**Akna – Microtubule organization protein AKNA, Mus musculus**

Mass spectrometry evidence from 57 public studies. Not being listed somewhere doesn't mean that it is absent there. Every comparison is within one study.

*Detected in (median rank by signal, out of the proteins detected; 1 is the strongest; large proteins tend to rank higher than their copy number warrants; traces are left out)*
* B cells | no. 1800 of 6800 (2 studies, 1300 to 2300)
* induced regulatory T cells | no. 1400 of 3800 (1 study)
* spleen | no. 2300 of 8600 (3 studies, 1900 to 3900)
* Th2 cells | no. 2300 of 7200 (2 studies, 2200 to 2500)
* lymph node T cells | no. 2400 of 7000 (1 study)
* Th17 cells | no. 2200 of 6000 (1 study)
* cytotoxic T cells | no. 2300 of 6600 (5 studies, 1300 to 2900)
* spleen B cells | no. 2300 of 5900 (2 studies, 2300 to 2400)
* activated splenocytes | no. 2200 of 5000 (1 study)
* naive CD4+ T cells | no. 2200 of 4200 (2 studies, 1600 to 2700)
* cortical GFP-negative cells | no. 2100 of 3900 (2 studies, 1700 to 2600)
* peritoneal exudate cells | no. 2400 of 4700 (1 study)
* CD8+ T cells | no. 3000 of 6800 (10 studies, middle half 2300 to 3700)
* CD4+ T cells | no. 3000 of 7100 (6 studies, 2700 to 3800)
* bone marrow inflammatory monocytes | no. 3200 of 6700 (1 study)
* bone marrow neutrophils | no. 2600 of 4100 (2 studies, 2300 to 2800)
* T cells | no. 3200 of 6100 (3 studies, 1600 to 3400)
* activated B cells | no. 3700 of 7800 (2 studies, 3500 to 3800)
* marginal zone B cells | no. 3100 of 4900 (1 study)
* splenic marginal zone B cells | no. 3100 of 4900 (1 study)
* peritoneal mast cells | no. 3000 of 4700 (1 study)
* γδT17 cells | no. 3400 of 6100 (1 study)
* activated CD4+ T cells | no. 3000 of 4400 (1 study)
* blood myeloid cells | no. 3600 of 6000 (1 study)
* MutuDC cells | no. 4000 of 6400 (1 study)
* microglia | no. 4300 of 7200 (4 studies, 4000 to 5200)
* pelvis | no. 4000 of 6100 (1 study)
* bone marrow-derived macrophages | no. 5000 of 7800 (1 study)
* blood progenitor cells | no. 5100 of 8300 (1 study)
* spinal cord macrophages | no. 5400 of 8400 (1 study)

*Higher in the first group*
* cytoplasmic fraction of bone marrow cells from INR leukemic mice co-cultured with bone marrow endothelial cells; Compound 27 Elovl1 inhibitor (5 days) vs vehicle: 1.6× (n=3)

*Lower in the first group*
* primary B cells from mouse lymph nodes; activated vs naive: 4.6× (n=3)
* B cells purified from lymph nodes of adult C57BL/6 mice; anti-CD40 + IL-4 (40 h) vs naive: 1.7× (n=3)
* B cells purified from lymph nodes of adult C57BL/6 mice; anti-IgM + anti-CD40 + IL-4 (40 h) vs naive: 1.8× (n=3)
* B cells purified from lymph nodes of adult C57BL/6 mice; anti-IgM + IL-4 (40 h) vs naive: 1.8× (n=3)
* primary CD4+ T cells from mice transduced with an empty vector; CD3/CD28 activation for 24 h vs non-stimulated, empty vector: 2× (n=4)
* primary CD4+ T cells from mice transduced with an empty vector; CD3/CD28 activation for 48 h vs non-stimulated, empty vector: 1.8× (n=4)
* CD8+ T cells from wild-type mice; CD3/CD28 stimulation for 48 h vs not stimulated, Foxk1 knockout: 1.6× (n=4)

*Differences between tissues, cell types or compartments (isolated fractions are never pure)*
* Mus musculus; GFP-positive interneurons vs GFP-negative cells, both sham: 1.6× higher (n=6)

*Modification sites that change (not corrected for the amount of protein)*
* S520 phosphorylation (Q80VW7): mouse Ba/F3 pro-B cells expressing JAK2; EPO vs untreated, wild-type JAK2: 2.2× higher (n=4)
* S524 phosphorylation (Q80VW7): mouse Ba/F3 pro-B cells expressing JAK2; EPO vs untreated, wild-type JAK2: 2.2× higher (n=4)